OXNAD1 (oxidoreductase NAD-binding domain containing 1), Sus scrofa [ENSSSCP00000011947]

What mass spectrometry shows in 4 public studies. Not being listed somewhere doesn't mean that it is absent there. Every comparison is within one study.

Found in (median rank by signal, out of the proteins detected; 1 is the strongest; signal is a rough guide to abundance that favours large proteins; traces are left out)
left ventricle  rank 3100 of 5000 (1 study)
granulosa cells  rank 3000 of 4300 (1 study)
right ventricle  rank 3300 of 5000 (1 study)
left atrium  rank 3400 of 5200 (1 study)
anterior pituitary cells  rank 3900 of 6400 (1 study)
right atrium  rank 3500 of 5200 (1 study)
pancreatic ductal organoids  rank 5600 of 8300 (1 study)